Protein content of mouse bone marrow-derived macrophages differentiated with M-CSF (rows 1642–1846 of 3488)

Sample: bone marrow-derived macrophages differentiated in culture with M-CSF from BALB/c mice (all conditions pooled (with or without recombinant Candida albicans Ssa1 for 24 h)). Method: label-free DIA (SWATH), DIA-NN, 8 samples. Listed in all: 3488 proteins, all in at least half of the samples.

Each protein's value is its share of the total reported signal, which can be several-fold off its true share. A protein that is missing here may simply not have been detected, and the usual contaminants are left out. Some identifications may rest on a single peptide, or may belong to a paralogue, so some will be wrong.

| rank | gene | accession | protein | abundance (ppm) | found in |
| --- | --- | --- | --- | --- | --- |
| 1642 | Hook3 | Q8BUK6 | Protein Hook homolog 3 | 86 | 8/8 |
| 1643 | Creld2 | Q9CYA0 | Protein disulfide isomerase Creld2 | 86 | 7/8 |
| 1644 | Ufl1 | Q8CCJ3 | E3 UFM1-protein ligase 1 | 86 | 8/8 |
| 1645 | Plekho1 | Q9JIY0 | Pleckstrin homology domain-containing family O member 1 | 86 | 8/8 |
| 1646 | Dnaja1 | P63037 | DnaJ homolog subfamily A member 1 | 86 | 8/8 |
| 1647 | Aldh6a1 | Q9EQ20 | Methylmalonate-semialdehyde/malonate-semialdehyde dehydrogenase [acylating], mitochondrial | 86 | 8/8 |
| 1648 | Vps39 | Q8R5L3 | Vam6/Vps39-like protein | 86 | 8/8 |
| 1649 | Flnb | Q80X90 | Filamin-B | 86 | 8/8 |
| 1650 | Sec23b | Q9D662 | Protein transport protein Sec23B | 86 | 8/8 |
| 1651 | Dera | Q91YP3 | Deoxyribose-phosphate aldolase | 86 | 7/8 |
| 1652 | Cpd | O89001 | Carboxypeptidase D | 86 | 8/8 |
| 1653 | Asns | Q61024 | Asparagine synthetase [glutamine-hydrolyzing] | 86 | 8/8 |
| 1654 | Gcn1 | E9PVA8 | Stalled ribosome sensor GCN1 | 86 | 8/8 |
| 1655 | Aldh1b1 | Q9CZS1 | Aldehyde dehydrogenase X, mitochondrial | 86 | 8/8 |
| 1656 | Stat6 | P52633 | Signal transducer and transcription activator 6 | 86 | 8/8 |
| 1657 | Vps16 | Q920Q4 | Vacuolar protein sorting-associated protein 16 homolog | 86 | 8/8 |
| 1658 | Dhrs4 | Q99LB2 | Dehydrogenase/reductase SDR family member 4 | 85 | 8/8 |
| 1659 | Mink1 | Q9JM52 | Misshapen-like kinase 1 | 85 | 8/8 |
| 1660 | Uchl5 | Q9WUP7 | Ubiquitin carboxyl-terminal hydrolase isozyme L5 | 85 | 8/8 |
| 1661 | Pals2 | Q9JLB0 | Protein PALS2 | 85 | 8/8 |
| 1662 | Tlr2 | Q9QUN7 | Toll-like receptor 2 | 85 | 8/8 |
| 1663 | Csnk2a2 | O54833 | Casein kinase II subunit alpha' | 85 | 8/8 |
| 1664 | Gak | Q99KY4 | Cyclin-G-associated kinase | 85 | 8/8 |
| 1665 | Smc1a | Q9CU62 | Structural maintenance of chromosomes protein 1A | 85 | 8/8 |
| 1666 | Lss | Q8BLN5 | Lanosterol synthase | 85 | 7/8 |
| 1667 | Lrch4 | Q921G6 | Leucine-rich repeat and calponin homology domain-containing protein 4 | 85 | 8/8 |
| 1668 | Kpna4 | O35343 | Importin subunit alpha-3 | 85 | 8/8 |
| 1669 | Snrnp200 | Q6P4T2 | U5 small nuclear ribonucleoprotein 200 kDa helicase | 85 | 8/8 |
| 1670 | Wdr91 | Q7TMQ7 | WD repeat-containing protein 91 | 85 | 8/8 |
| 1671 | Retreg3 | Q9CQV4 | Reticulophagy regulator 3 | 85 | 8/8 |
| 1672 | Acad9 | Q8JZN5 | Complex I assembly factor ACAD9, mitochondrial | 85 | 8/8 |
| 1673 | Drg1 | P32233 | Developmentally-regulated GTP-binding protein 1 | 85 | 8/8 |
| 1674 | Cd48 | P18181 | CD48 antigen | 85 | 8/8 |
| 1675 | Ripk1 | Q60855 | Receptor-interacting serine/threonine-protein kinase 1 | 85 | 8/8 |
| 1676 | Ankfy1 | Q810B6 | Rabankyrin-5 | 85 | 8/8 |
| 1677 | Pdap1 | Q3UHX2 | 28 kDa heat- and acid-stable phosphoprotein | 85 | 8/8 |
| 1678 | Ppid | Q9CR16 | Peptidyl-prolyl cis-trans isomerase D | 84 | 8/8 |
| 1679 | Emc8 | O70378 | ER membrane protein complex subunit 8 | 84 | 8/8 |
| 1680 | Ctnnd1 | P30999 | Catenin delta-1 | 84 | 8/8 |
| 1681 | Pip4p1 | Q3TWL2 | Type 1 phosphatidylinositol 4,5-bisphosphate 4-phosphatase | 84 | 8/8 |
| 1682 | Ifih1 | Q8R5F7 | Interferon-induced helicase C domain-containing protein 1 | 84 | 7/8 |
| 1683 | Snx6 | Q6P8X1 | Sorting nexin-6 | 84 | 8/8 |
| 1684 | Sptlc2 | P97363 | Serine palmitoyltransferase 2 | 84 | 7/8 |
| 1685 | Ago2 | Q8CJG0 | Protein argonaute-2 | 84 | 8/8 |
| 1686 | Srp14 | P16254 | Signal recognition particle 14 kDa protein | 84 | 8/8 |
| 1687 | Pnpt1 | Q8K1R3 | Polyribonucleotide nucleotidyltransferase 1, mitochondrial | 84 | 8/8 |
| 1688 | Stab1 | Q8R4Y4 | Stabilin-1 | 84 | 8/8 |
| 1689 | Pura | P42669 | Transcriptional activator protein Pur-alpha | 84 | 8/8 |
| 1690 | Stub1 | Q9WUD1 | E3 ubiquitin-protein ligase CHIP | 84 | 8/8 |
| 1691 | Ssb | P32067 | Lupus La protein homolog | 84 | 8/8 |
| 1692 | Rpl28 | P41105 | Large ribosomal subunit protein eL28 | 83 | 8/8 |
| 1693 | Ap3d1 | O54774 | AP-3 complex subunit delta-1 | 83 | 8/8 |
| 1694 | Myo5a | Q99104 | Unconventional myosin-Va | 83 | 8/8 |
| 1695 | Gdpd1 | Q9CRY7 | Lysophospholipase D GDPD1 | 83 | 8/8 |
| 1696 | Bckdhb | Q6P3A8 | 2-oxoisovalerate dehydrogenase subunit beta, mitochondrial | 83 | 7/8 |
| 1697 | Ap1s2 | Q9DB50 | AP-1 complex subunit sigma-2 | 83 | 7/8 |
| 1698 | Cops5 | O35864 | COP9 signalosome complex subunit 5 | 83 | 8/8 |
| 1699 | Prpf6 | Q91YR7 | Pre-mRNA-processing factor 6 | 83 | 8/8 |
| 1700 | Ppig | A2AR02 | Peptidyl-prolyl cis-trans isomerase G | 83 | 8/8 |
| 1701 | Tmem109 | Q3UBX0 | Voltage-gated monoatomic cation channel TMEM109 | 83 | 8/8 |
| 1702 | Cisd2 | Q9CQB5 | CDGSH iron-sulfur domain-containing protein 2 | 83 | 8/8 |
| 1703 | Dbi | P31786 | Acyl-CoA-binding protein | 83 | 8/8 |
| 1704 | Hs1bp3 | Q3TC93 | HCLS1-binding protein 3 | 83 | 8/8 |
| 1705 | Sugt1 | Q9CX34 | Protein SGT1 homolog | 83 | 8/8 |
| 1706 | Sord | Q64442 | Sorbitol dehydrogenase | 83 | 8/8 |
| 1707 | Hnrnpa0 | Q9CX86 | Heterogeneous nuclear ribonucleoprotein A0 | 82 | 8/8 |
| 1708 | Auh | Q9JLZ3 | Methylglutaconyl-CoA hydratase, mitochondrial | 82 | 8/8 |
| 1709 | Themis2 | Q91YX0 | Protein THEMIS2 | 82 | 7/8 |
| 1710 | Slc12a4 | Q9JIS8 | Solute carrier family 12 member 4 | 82 | 8/8 |
| 1711 | Eif2ak2 | Q03963 | Interferon-induced, double-stranded RNA-activated protein kinase | 82 | 8/8 |
| 1712 | Epdr1 | Q99M71 | Mammalian ependymin-related protein 1 | 82 | 8/8 |
| 1713 | Mob1b/Mob1a | Q8BPB0 | MOB kinase activator 1B | 82 | 8/8 |
| 1714 | Farsa | Q8C0C7 | Phenylalanine--tRNA ligase alpha subunit | 82 | 8/8 |
| 1715 | Nln | Q91YP2 | Neurolysin, mitochondrial | 82 | 8/8 |
| 1716 | Aak1 | Q3UHJ0 | AP2-associated protein kinase 1 | 82 | 8/8 |
| 1717 | Mcrip1 | Q3UGS4 | Mapk-regulated corepressor-interacting protein 1 | 82 | 8/8 |
| 1718 | Iqgap2 | Q3UQ44 | Ras GTPase-activating-like protein IQGAP2 | 82 | 7/8 |
| 1719 | P4ha1 | Q60715 | Prolyl 4-hydroxylase subunit alpha-1 | 82 | 8/8 |
| 1720 | Rftn1 | Q6A0D4 | Raftlin | 82 | 8/8 |
| 1721 | Arhgap30 | Q640N3 | Rho GTPase-activating protein 30 | 82 | 8/8 |
| 1722 | Tcea1 | P10711 | Transcription elongation factor A protein 1 | 82 | 8/8 |
| 1723 | Akr7a2 | Q8CG76 | Aflatoxin B1 aldehyde reductase member 2 | 82 | 8/8 |
| 1724 | Dnm1l | Q8K1M6 | Dynamin-1-like protein | 81 | 8/8 |
| 1725 | Polr2i | P60898 | DNA-directed RNA polymerase II subunit RPB9 | 81 | 8/8 |
| 1726 | Dync1li2 | Q6PDL0 | Cytoplasmic dynein 1 light intermediate chain 2 | 81 | 8/8 |
| 1727 | Gmps | Q3THK7 | GMP synthase [glutamine-hydrolyzing] | 81 | 8/8 |
| 1728 | Tcerg1 | Q8CGF7 | Transcription elongation regulator 1 | 81 | 8/8 |
| 1729 | Dhrs3 | O88876 | Short-chain dehydrogenase/reductase 3 | 81 | 8/8 |
| 1730 | Plekhf2 | Q91WB4 | Pleckstrin homology domain-containing family F member 2 | 81 | 8/8 |
| 1731 | Erlin2 | Q8BFZ9 | Erlin-2 | 81 | 8/8 |
| 1732 | Pirb | P97484 | Paired immunoglobulin-like receptor B | 81 | 8/8 |
| 1733 | Nfs1 | Q9Z1J3 | Cysteine desulfurase | 81 | 8/8 |
| 1734 | Dsp | E9Q557 | Desmoplakin | 81 | 5/8 |
| 1735 | Gart | Q64737 | Trifunctional purine biosynthetic protein adenosine-3 | 81 | 8/8 |
| 1736 | Pstpip1 | P97814 | Proline-serine-threonine phosphatase-interacting protein 1 | 81 | 8/8 |
| 1737 | Pdcd5 | P56812 | Programmed cell death protein 5 | 81 | 8/8 |
| 1738 | Fis1 | Q9CQ92 | Mitochondrial fission 1 protein | 81 | 8/8 |
| 1739 | Fdps | Q920E5 | Farnesyl pyrophosphate synthase | 80 | 8/8 |
| 1740 | Eif2a | Q8BJW6 | Eukaryotic translation initiation factor 2A | 80 | 8/8 |
| 1741 | Pycr3 | Q9DCC4 | Pyrroline-5-carboxylate reductase 3 | 80 | 8/8 |
| 1742 | Stk3 | Q9JI10 | Serine/threonine-protein kinase 3 | 80 | 8/8 |
| 1743 | Kcmf1 | Q80UY2 | E3 ubiquitin-protein ligase KCMF1 | 80 | 8/8 |
| 1744 | Mpst | Q99J99 | 3-mercaptopyruvate sulfurtransferase | 80 | 8/8 |
| 1745 | Fkbp15 | Q6P9Q6 | FK506-binding protein 15 | 80 | 8/8 |
| 1746 | Hspa4l | P48722 | Heat shock 70 kDa protein 4L | 80 | 7/8 |
| 1747 | Puf60 | Q3UEB3 | Poly(U)-binding-splicing factor PUF60 | 80 | 8/8 |
| 1748 | Stard3nl | Q9DCI3 | STARD3 N-terminal-like protein | 80 | 8/8 |
| 1749 | Gbp2 | Q9Z0E6 | Guanylate-binding protein 2 | 80 | 7/8 |
| 1750 | Nit2 | Q9JHW2 | Omega-amidase NIT2 | 80 | 8/8 |
| 1751 | Skap2 | Q3UND0 | Src kinase-associated phosphoprotein 2 | 80 | 8/8 |
| 1752 | FAM120A | Q6A0A9 | Constitutive coactivator of PPAR-gamma-like protein 1 | 80 | 8/8 |
| 1753 | Tnfaip8 | Q921Z5 | Tumor necrosis factor alpha-induced protein 8 | 80 | 8/8 |
| 1754 | Slc30a1 | Q60738 | Proton-coupled zinc antiporter SLC30A1 | 80 | 8/8 |
| 1755 | Slc38a7 | Q8BWH0 | Sodium-coupled neutral amino acid transporter 7 | 80 | 8/8 |
| 1756 | Fus | P56959 | RNA-binding protein FUS | 79 | 8/8 |
| 1757 | Ddt | O35215 | D-dopachrome decarboxylase | 79 | 8/8 |
| 1758 | Lpcat2 | Q8BYI6 | Lysophosphatidylcholine acyltransferase 2 | 79 | 8/8 |
| 1759 | Wdfy1 | E9Q4P1 | WD repeat and FYVE domain-containing protein 1 | 79 | 7/8 |
| 1760 | Kpna1 | Q60960 | Importin subunit alpha-5 | 79 | 8/8 |
| 1761 | Csnk2b | P67871 | Casein kinase II subunit beta | 79 | 7/8 |
| 1762 | Ppp2r2a | Q6P1F6 | Serine/threonine-protein phosphatase 2A 55 kDa regulatory subunit B alpha isoform | 79 | 8/8 |
| 1763 | Lrpprc | Q6PB66 | Leucine-rich PPR motif-containing protein, mitochondrial | 79 | 8/8 |
| 1764 | Lamtor4 | Q8CF66 | Ragulator complex protein LAMTOR4 | 79 | 8/8 |
| 1765 | Tbc1d15 | Q9CXF4 | TBC1 domain family member 15 | 79 | 8/8 |
| 1766 | Ifi35 | Q9D8C4 | Interferon-induced 35 kDa protein homolog | 79 | 7/8 |
| 1767 | Mcm4 | P49717 | DNA replication licensing factor MCM4 | 79 | 8/8 |
| 1768 | Snrpa1 | P57784 | U2 small nuclear ribonucleoprotein A' | 79 | 8/8 |
| 1769 | Tfeb | Q9R210 | Transcription factor EB | 79 | 8/8 |
| 1770 | Ldhb | P16125 | L-lactate dehydrogenase B chain | 78 | 8/8 |
| 1771 | Mdp1 | Q9D967 | Magnesium-dependent phosphatase 1 | 78 | 8/8 |
| 1772 | Nup214 | Q80U93 | Nuclear pore complex protein Nup214 | 78 | 8/8 |
| 1773 | Ppp1cc | P63087 | Serine/threonine-protein phosphatase PP1-gamma catalytic subunit | 78 | 8/8 |
| 1774 | Tor1aip2 | Q8BYU6 | Torsin-1A-interacting protein 2 | 78 | 8/8 |
| 1775 | Exoc7 | O35250 | Exocyst complex component 7 | 78 | 7/8 |
| 1776 | Abcd3 | P55096 | ATP-binding cassette sub-family D member 3 | 78 | 8/8 |
| 1777 | Rnf7 | Q9WTZ1 | RING-box protein 2 | 78 | 8/8 |
| 1778 | Atxn2l | Q7TQH0 | Ataxin-2-like protein | 78 | 8/8 |
| 1779 | Polr2e | Q80UW8 | DNA-directed RNA polymerases I, II, and III subunit RPABC1 | 78 | 8/8 |
| 1780 | Galc | P54818 | Galactocerebrosidase | 78 | 8/8 |
| 1781 | Akr1b7 | P21300 | Aldo-keto reductase family 1 member B7 | 78 | 8/8 |
| 1782 | Ptgr3 | Q8BGC4 | Prostaglandin reductase-3 | 77 | 8/8 |
| 1783 | Mrpl12 | Q9DB15 | Large ribosomal subunit protein bL12m | 77 | 8/8 |
| 1784 | Bles03 | Q8VD62 | UPF0696 protein C11orf68 homolog | 77 | 8/8 |
| 1785 | Sh3bp1 | P55194 | SH3 domain-binding protein 1 | 77 | 8/8 |
| 1786 | Gpaa1 | Q9WTK3 | GPI-anchor transamidase component GPAA1 | 77 | 8/8 |
| 1787 | Ppme1 | Q8BVQ5 | Protein phosphatase methylesterase 1 | 77 | 8/8 |
| 1788 | Vamp7 | P70280 | Vesicle-associated membrane protein 7 | 77 | 8/8 |
| 1789 | Blmh | Q8R016 | Bleomycin hydrolase | 77 | 8/8 |
| 1790 | Rilpl2 | Q99LE1 | RILP-like protein 2 | 77 | 8/8 |
| 1791 | C4b | P01029 | Complement C4-B | 77 | 8/8 |
| 1792 | Trappc1 | Q5NCF2 | Trafficking protein particle complex subunit 1 | 77 | 8/8 |
| 1793 | Acad8 | Q9D7B6 | Isobutyryl-CoA dehydrogenase, mitochondrial | 77 | 8/8 |
| 1794 | Dock10 | Q8BZN6 | Dedicator of cytokinesis protein 10 | 77 | 8/8 |
| 1795 | Vps25 | Q9CQ80 | Vacuolar protein-sorting-associated protein 25 | 77 | 8/8 |
| 1796 | Arfgap2 | Q99K28 | ADP-ribosylation factor GTPase-activating protein 2 | 77 | 8/8 |
| 1797 | Sptbn1 | Q62261 | Spectrin beta chain, non-erythrocytic 1 | 76 | 8/8 |
| 1798 | Ube2g2 | P60605 | Ubiquitin-conjugating enzyme E2 G2 | 76 | 8/8 |
| 1799 | Mars1 | Q68FL6 | Methionine--tRNA ligase, cytoplasmic | 76 | 8/8 |
| 1800 | Ranbp3 | Q9CT10 | Ran-binding protein 3 | 76 | 8/8 |
| 1801 | Ctsg | P28293 | Cathepsin G | 76 | 8/8 |
| 1802 | Ifi30 | Q9ESY9 | Gamma-interferon-inducible lysosomal thiol reductase | 76 | 8/8 |
| 1803 | Htatip2 | Q9Z2G9 | Protein HTATIP2 | 76 | 7/8 |
| 1804 | Eny2 | Q9JIX0 | Transcription and mRNA export factor ENY2 | 76 | 8/8 |
| 1805 | Cd47 | Q61735 | Leukocyte surface antigen CD47 | 76 | 8/8 |
| 1806 | Fech | P22315 | Ferrochelatase, mitochondrial | 76 | 8/8 |
| 1807 | Bclaf1 | Q8K019 | Bcl-2-associated transcription factor 1 | 76 | 8/8 |
| 1808 | Hmga1 | P17095 | High mobility group protein HMG-I/HMG-Y | 76 | 8/8 |
| 1809 | Dtx3l | Q3UIR3 | E3 ubiquitin-protein ligase DTX3L | 76 | 7/8 |
| 1810 | Commd3 | Q63829 | COMM domain-containing protein 3 | 76 | 8/8 |
| 1811 | Cttnbp2nl | Q99LJ0 | CTTNBP2 N-terminal-like protein | 76 | 8/8 |
| 1812 | Ppp1r9b | Q6R891 | Neurabin-2 | 76 | 8/8 |
| 1813 | Slc12a9 | Q99MR3 | Solute carrier family 12 member 9 | 75 | 8/8 |
| 1814 | Naxd | Q9CZ42 | ATP-dependent (S)-NAD(P)H-hydrate dehydratase | 75 | 8/8 |
| 1815 | Necap1 | Q9CR95 | Adaptin ear-binding coat-associated protein 1 | 75 | 8/8 |
| 1816 | Faf2 | Q3TDN2 | FAS-associated factor 2 | 75 | 8/8 |
| 1817 | Ralb | Q9JIW9 | Ras-related protein Ral-B | 75 | 8/8 |
| 1818 | Ppp2r5a | Q6PD03 | Serine/threonine-protein phosphatase 2A 56 kDa regulatory subunit alpha isoform | 75 | 8/8 |
| 1819 | Rabif | Q91X96 | Guanine nucleotide exchange factor MSS4 | 75 | 7/8 |
| 1820 | Nudt3 | Q9JI46 | Diphosphoinositol polyphosphate phosphohydrolase 1 | 75 | 6/8 |
| 1821 | Prmt1 | Q9JIF0 | Protein arginine N-methyltransferase 1 | 75 | 8/8 |
| 1822 | Usp39 | Q3TIX9 | Ubiquitin carboxyl-terminal hydrolase 39 | 75 | 8/8 |
| 1823 | Cnot3 | Q8K0V4 | CCR4-NOT transcription complex subunit 3 | 75 | 8/8 |
| 1824 | Bzw1 | Q9CQC6 | eIF5-mimic protein 2 | 75 | 8/8 |
| 1825 | Fcho2 | Q3UQN2 | F-BAR domain only protein 2 | 74 | 8/8 |
| 1826 | Supt16h | Q920B9 | FACT complex subunit SPT16 | 74 | 8/8 |
| 1827 | Gss | P51855 | Glutathione synthetase | 74 | 8/8 |
| 1828 | Aimp2 | Q8R010 | Aminoacyl tRNA synthase complex-interacting multifunctional protein 2 | 74 | 7/8 |
| 1829 | Rab32 | Q9CZE3 | Ras-related protein Rab-32 | 74 | 8/8 |
| 1830 | Cpt2 | P52825 | Carnitine O-palmitoyltransferase 2, mitochondrial | 74 | 8/8 |
| 1831 | Jak1 | P52332 | Tyrosine-protein kinase JAK1 | 74 | 8/8 |
| 1832 | Acin1 | Q9JIX8 | Apoptotic chromatin condensation inducer in the nucleus | 74 | 8/8 |
| 1833 | Tbcc | Q8VCN9 | Tubulin-specific chaperone C | 74 | 8/8 |
| 1834 | Cops3 | O88543 | COP9 signalosome complex subunit 3 | 74 | 8/8 |
| 1835 | Dr1 | Q91WV0 | Protein Dr1 | 74 | 8/8 |
| 1836 | Dpy30 | Q99LT0 | Protein dpy-30 homolog | 74 | 8/8 |
| 1837 | Mgst1 | Q91VS7 | Microsomal glutathione S-transferase 1 | 74 | 8/8 |
| 1838 | Ehbp1l1 | Q99MS7 | EH domain-binding protein 1-like protein 1 | 74 | 8/8 |
| 1839 | Pon2 | Q62086 | Serum paraoxonase/arylesterase 2 | 74 | 8/8 |
| 1840 | Rbm7 | Q9CQT2 | RNA-binding protein 7 | 74 | 8/8 |
| 1841 | Atl3 | Q91YH5 | Atlastin-3 | 74 | 8/8 |
| 1842 | Elmo2 | Q8BHL5 | Engulfment and cell motility protein 2 | 74 | 8/8 |
| 1843 | Pigk | Q9CXY9 | GPI-anchor transamidase | 74 | 7/8 |
| 1844 | Adk | P55264 | Adenosine kinase | 74 | 8/8 |
| 1845 | Pik3ap1 | Q9EQ32 | Phosphoinositide 3-kinase adapter protein 1 | 74 | 8/8 |
| 1846 | Rgs10 | Q9CQE5 | Regulator of G-protein signaling 10 | 74 | 8/8 |